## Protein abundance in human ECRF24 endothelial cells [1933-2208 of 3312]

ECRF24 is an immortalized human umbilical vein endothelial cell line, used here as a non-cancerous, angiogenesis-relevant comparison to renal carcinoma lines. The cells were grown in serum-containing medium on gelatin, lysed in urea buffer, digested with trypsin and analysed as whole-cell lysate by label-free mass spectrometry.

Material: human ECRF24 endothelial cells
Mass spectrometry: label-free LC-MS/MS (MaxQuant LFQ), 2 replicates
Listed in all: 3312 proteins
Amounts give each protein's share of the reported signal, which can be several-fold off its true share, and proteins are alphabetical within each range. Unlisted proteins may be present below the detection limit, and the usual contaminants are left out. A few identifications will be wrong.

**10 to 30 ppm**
ABI3 ABI gene family member 3
ACP5 Tartrate-resistant acid phosphatase type 5
ADD1 Alpha-adducin
ADPGK ADP-dependent glucokinase
ALDH16A1 Aldehyde dehydrogenase family 16 member A1
ANKRD17 Ankyrin repeat domain-containing protein 17
AP2A2 AP-2 complex subunit alpha-2
AP2S1 AP-2 complex subunit sigma
APOL1 Apolipoprotein L1
AQR RNA helicase aquarius
ARFIP1 Arfaptin-1
ARHGAP18 Rho GTPase-activating protein 18
ARIH1 E3 ubiquitin-protein ligase ARIH1
ARMC6 Armadillo repeat-containing protein 6
ATP2B1/ATP2B3 Plasma membrane calcium-transporting ATPase 1
ATP5MK ATP synthase F(0) complex subunit k, mitochondrial
ATXN2 Ataxin-2
BMS1 Ribosome biogenesis protein BMS1 homolog
BPNT2 Golgi-resident adenosine 3',5'-bisphosphate 3'-phosphatase
BST2 Bone marrow stromal antigen 2
C12orf57 Protein C10
C2 Complement C2
CAB39 Calcium-binding protein 39
CAMK2D Calcium/calmodulin-dependent protein kinase type II subunit delta
CCDC50 Coiled-coil domain-containing protein 50
CD2BP2 CD2 antigen cytoplasmic tail-binding protein 2
CDH2/CDH4 Cadherin-2
CDK17/CDK16/CDK18 Cyclin-dependent kinase 17
CDK5 Cyclin-dependent kinase 5
CERS2 Ceramide synthase 2
CHMP1A Charged multivesicular body protein 1a
CLPP ATP-dependent Clp protease proteolytic subunit, mitochondrial
CLPX ATP-dependent clpX-like chaperone, mitochondrial
CMAS N-acylneuraminate cytidylyltransferase
COASY Bifunctional coenzyme A synthase
COMMD9 COMM domain-containing protein 9
CPD Carboxypeptidase D
CPSF1 Cleavage and polyadenylation specificity factor subunit 1
CSNK1A1/CSNK1A1L Casein kinase I isoform alpha
CTSZ Cathepsin Z
CWC15 Spliceosome-associated protein CWC15 homolog
CYRIA CYFIP-related Rac1 interactor A
DCK Deoxycytidine kinase
DCPS m7GpppX diphosphatase
DCUN1D5 DCN1-like protein 5
DDRGK1 DDRGK domain-containing protein 1
DDX10 Probable ATP-dependent RNA helicase DDX10
DDX20 Probable ATP-dependent RNA helicase DDX20
DERL1 Derlin-1
DHCR7 7-dehydrocholesterol reductase
DNAJA3 DnaJ homolog subfamily A member 3, mitochondrial
DNAJC11 DnaJ homolog subfamily C member 11
DNPEP Aspartyl aminopeptidase
DNPH1 5-hydroxymethyl-dUMP N-hydrolase
DNTTIP2 Deoxynucleotidyltransferase terminal-interacting protein 2
EBP 3-beta-hydroxysteroid-Delta(8),Delta(7)-isomerase
ECH1 Delta(3,5)-Delta(2,4)-dienoyl-CoA isomerase, mitochondrial
EDC3 Enhancer of mRNA-decapping protein 3
EIF2B4 Translation initiation factor eIF2B subunit delta
EIF4EBP1 Eukaryotic translation initiation factor 4E-binding protein 1
ELOVL1 Very long chain fatty acid elongase 1
EMC8 ER membrane protein complex subunit 8
ERAP1 Endoplasmic reticulum aminopeptidase 1
ETHE1 Persulfide dioxygenase ETHE1, mitochondrial
EXOSC2 Exosome complex component RRP4
EXOSC5 Exosome complex component RRP46
EXOSC8 Exosome complex component RRP43
F2R Proteinase-activated receptor 1
FAH Fumarylacetoacetase
FAM107B Protein FAM107B
FAM162A Protein FAM162A
FHOD1 FH1/FH2 domain-containing protein 1
FNTA Protein farnesyltransferase/geranylgeranyltransferase type-1 subunit alpha
FXR2 RNA-binding protein FXR2
GATAD2B Transcriptional repressor p66-beta
GIGYF2 GRB10-interacting GYF protein 2
GMPPA Mannose-1-phosphate guanylyltransferase regulatory subunit alpha
GMPPB Mannose-1-phosphate guanylyltransferase catalytic subunit beta
GNB4 Guanine nucleotide-binding protein subunit beta-4
GNL1 Guanine nucleotide-binding protein-like 1
GOLGA2 Golgin subfamily A member 2
GOLGA3 Golgin subfamily A member 3
GPX4 Phospholipid hydroperoxide glutathione peroxidase GPX4
GSDMD Gasdermin-D
GTF2F2 General transcription factor IIF subunit 2
GTF3C5 General transcription factor 3C polypeptide 5
HK2/HK3 Hexokinase-2
HNRNPLL Heterogeneous nuclear ribonucleoprotein L-like
HPCAL1/HPCA Hippocalcin-like protein 1
HPR Haptoglobin-related protein
HSDL2 Hydroxysteroid dehydrogenase-like protein 2
HYI Putative hydroxypyruvate isomerase
IDE Insulin-degrading enzyme
IFIT1 Antiviral innate immune response effector IFIT1
IGBP1 Immunoglobulin-binding protein 1
ILKAP Integrin-linked kinase-associated serine/threonine phosphatase 2C
INA Alpha-internexin
IRGQ Immunity-related GTPase family Q protein
ITGA6 Integrin alpha-6
IWS1 Protein IWS1 homolog
KEAP1 Kelch-like ECH-associated protein 1
KIF2A Kinesin-like protein KIF2A
KIFC1 Kinesin-like protein KIFC1
KPNA3 Importin subunit alpha-4
LARP4 La-related protein 4
LCP1 Plastin-2
LDLR Low-density lipoprotein receptor
LOX Protein-lysine 6-oxidase
LRRC40 Leucine-rich repeat-containing protein 40
LRRC8A Volume-regulated anion channel subunit LRRC8A
LSM3 U6 snRNA-associated Sm-like protein LSm3
LSM4 U6 snRNA-associated Sm-like protein LSm4
LUC7L Putative RNA-binding protein Luc7-like 1
LUC7L3 Luc7-like protein 3
LUM Lumican
MAVS Mitochondrial antiviral-signaling protein
MEAK7 MTOR-associated protein MEAK7
MED6 Mediator of RNA polymerase II transcription subunit 6
MEST Mesoderm-specific transcript homolog protein
MMUT Methylmalonyl-CoA mutase, mitochondrial
MPDU1 Mannose-P-dolichol utilization defect 1 protein
MRFAP1/MRFAP1L1 MORF4 family-associated protein 1
MRPL13 Large ribosomal subunit protein uL13m
MRPL39 Large ribosomal subunit protein mL39
MRPL43 Large ribosomal subunit protein mL43
MRPS27 Small ribosomal subunit protein mS27
MRPS28 Small ribosomal subunit protein bS1m
MRPS9 Small ribosomal subunit protein uS9m
MTX2 Metaxin-2
MYH10 Myosin-10
NAA25 N-alpha-acetyltransferase 25, NatB auxiliary subunit
NCAPG Condensin complex subunit 3
NCAPH Condensin complex subunit 2
NCBP1 Nuclear cap-binding protein subunit 1
NDUFA4 Cytochrome c oxidase subunit NDUFA4
NDUFB9 NADH dehydrogenase [ubiquinone] 1 beta subcomplex subunit 9
NDUFV1 NADH dehydrogenase [ubiquinone] flavoprotein 1, mitochondrial
NDUFV2 NADH dehydrogenase [ubiquinone] flavoprotein 2, mitochondrial
NFU1 NFU1 iron-sulfur cluster scaffold homolog, mitochondrial
NNT NAD(P) transhydrogenase, mitochondrial
NOP10 H/ACA ribonucleoprotein complex subunit 3
NOP14 Nucleolar protein 14
NOP16 Nucleolar protein 16
NPEPL1 Probable aminopeptidase NPEPL1
NRBP1 Nuclear receptor-binding protein
NRP1 Neuropilin-1
NUBP1 Cytosolic Fe-S cluster assembly factor NUBP1
NUCB1 Nucleobindin-1
NUP107 Nuclear pore complex protein Nup107
NUP160 Nuclear pore complex protein Nup160
NUP50 Nuclear pore complex protein Nup50
NUP54 Nucleoporin p54
NXF1 Nuclear RNA export factor 1
OAS3 2'-5'-oligoadenylate synthase 3
OGFOD1 Prolyl 3-hydroxylase OGFOD1
OSBPL8/OSBPL5 Oxysterol-binding protein-related protein 8
OSBPL9 Oxysterol-binding protein-related protein 9
OXCT1 Succinyl-CoA:3-ketoacid coenzyme A transferase 1, mitochondrial
PDCD11 Protein RRP5 homolog
PDCL3 Phosducin-like protein 3
PDHX Pyruvate dehydrogenase protein X component, mitochondrial
PGRMC1 Membrane-associated progesterone receptor component 1
PIP4K2C Phosphatidylinositol 5-phosphate 4-kinase type-2 gamma
PKN2 Serine/threonine-protein kinase N2
PLCG1 1-phosphatidylinositol 4,5-bisphosphate phosphodiesterase gamma-1
PLOD3 Multifunctional procollagen lysine hydroxylase and glycosyltransferase LH3
PMVK Phosphomevalonate kinase
PNO1 RNA-binding protein PNO1
PNPO Pyridoxine-5'-phosphate oxidase
POLA1 DNA polymerase alpha catalytic subunit
POLR1C DNA-directed RNA polymerases I and III subunit RPAC1
POLR2A DNA-directed RNA polymerase II subunit RPB1
PPA2 Inorganic pyrophosphatase 2, mitochondrial
PPIG Peptidyl-prolyl cis-trans isomerase G
PPP1R7 Protein phosphatase 1 regulatory subunit 7
PPP3CA/PPP3CC Protein phosphatase 3 catalytic subunit alpha
PPP3R1 Calcineurin subunit B type 1
PPP4R1 Serine/threonine-protein phosphatase 4 regulatory subunit 1
PPT1 Palmitoyl-protein thioesterase 1
PRRC1 Protein PRRC1
PRRC2A Protein PRRC2A
PRSS23 Serine protease 23
PRXL2A Peroxiredoxin-like 2A
PSIP1 PC4 and SFRS1-interacting protein
PTBP3 Polypyrimidine tract-binding protein 3
PTDSS1 Phosphatidylserine synthase 1
PTGES2 Prostaglandin E synthase 2
PTGR1 Prostaglandin reductase 1
PTPN23 Tyrosine-protein phosphatase non-receptor type 23
PTPRF Receptor-type tyrosine-protein phosphatase F
PUM1 Pumilio homolog 1
PURA Transcriptional activator protein Pur-alpha
PWP2 Periodic tryptophan protein 2 homolog
PYM1 Partner of Y14 and mago
RAB11FIP5 Rab11 family-interacting protein 5
RAB1A Ras-related protein Rab-1A
RAB23 Ras-related protein Rab-23
RAB3B Ras-related protein Rab-3B
RAB8A Ras-related protein Rab-8A
RABEP2 Rab GTPase-binding effector protein 2
RAD21/RAD21L1 Double-strand-break repair protein rad21 homolog
RAP1A Ras-related protein Rap-1A
RBM15 RNA-binding protein 15
RER1 Protein RER1
RFC2 Replication factor C subunit 2
RFC3 Replication factor C subunit 3
RNMT mRNA cap guanine-N(7) methyltransferase
RTF1 RNA polymerase-associated protein RTF1 homolog
SCCPDH Saccharopine dehydrogenase-like oxidoreductase
SCFD1 Sec1 family domain-containing protein 1
SDF2 Stromal cell-derived factor 2
SDF2L1 Stromal cell-derived factor 2-like protein 1
SDF4 45 kDa calcium-binding protein
SEC63 Translocation protein SEC63 homolog
SEPTIN8 Septin-8
SERPINF1 Pigment epithelium-derived factor
SF3A2 Splicing factor 3A subunit 2
SLC12A2 Solute carrier family 12 member 2
SLC25A13 Electrogenic aspartate/glutamate antiporter SLC25A13, mitochondrial
SLC29A1 Equilibrative nucleoside transporter 1
SLC2A1 Solute carrier family 2, facilitated glucose transporter member 1
SLC30A7 Zinc transporter 7
SLC4A1AP Kanadaptin
SLTM SAFB-like transcription modulator
SMARCC2 SWI/SNF complex subunit SMARCC2
SMG9 Nonsense-mediated mRNA decay factor SMG9
SMYD5 Protein-lysine N-trimethyltransferase SMYD5
SNTB2 Beta-2-syntrophin
SPATS2 Spermatogenesis-associated serine-rich protein 2
SPC24 Kinetochore protein Spc24
SPCS3 Signal peptidase complex subunit 3
SPR Sepiapterin reductase
SPTLC1 Serine palmitoyltransferase 1
SRC/FRK/SRMS/… Proto-oncogene tyrosine-protein kinase Src
SRSF4 Serine/arginine-rich splicing factor 4
STAT5B Signal transducer and activator of transcription 5B
STIM1 Stromal interaction molecule 1
STING1 Stimulator of interferon genes protein
STX4 Syntaxin-4
SUPT4H1 Transcription elongation factor SPT4
SUSD5 Sushi domain-containing protein 5
SYAP1 Synapse-associated protein 1
TACC3 Transforming acidic coiled-coil-containing protein 3
TBC1D13 TBC1 domain family member 13
TBL2 Transducin beta-like protein 2
TFPI Tissue factor pathway inhibitor
TGFB1I1 Transforming growth factor beta-1-induced transcript 1 protein
TIMP2 Metalloproteinase inhibitor 2
TMEM165 Putative divalent cation/proton antiporter TMEM165
TMEM205 Transmembrane protein 205
TMEM214 Transmembrane protein 214
TMEM263 Transmembrane protein 263
TNIK TRAF2 and NCK-interacting protein kinase
TOR1AIP2 Torsin-1A-interacting protein 2
TPP2 Tripeptidyl-peptidase 2
TPX2 Targeting protein for Xklp2
TRIP10 Cdc42-interacting protein 4
TRIP12 E3 ubiquitin-protein ligase TRIP12
TRMT1 tRNA (guanine(26)-N(2))-dimethyltransferase
TSG101 Tumor susceptibility gene 101 protein
TUBG1/TUBG2 Tubulin gamma-1 chain
UBAP2 Ubiquitin-associated protein 2
UBE2C Ubiquitin-conjugating enzyme E2 C
UBLCP1 Ubiquitin-like domain-containing CTD phosphatase 1
UFL1 E3 UFM1-protein ligase 1
UHRF1 E3 ubiquitin-protein ligase UHRF1
UQCRFS1/UQCRFS1P1 Cytochrome b-c1 complex subunit Rieske, mitochondrial
UTP14A/UTP14C U3 small nucleolar RNA-associated protein 14 homolog A
UTP6 U3 small nucleolar RNA-associated protein 6 homolog
VAC14 Protein VAC14 homolog
VAMP7 Vesicle-associated membrane protein 7
VRK1 Serine/threonine-protein kinase VRK1
WASHC2A WASH complex subunit 2A
WDR74 WD repeat-containing protein 74
WTAP Pre-mRNA-splicing regulator WTAP
YTHDF1 YTH domain-containing family protein 1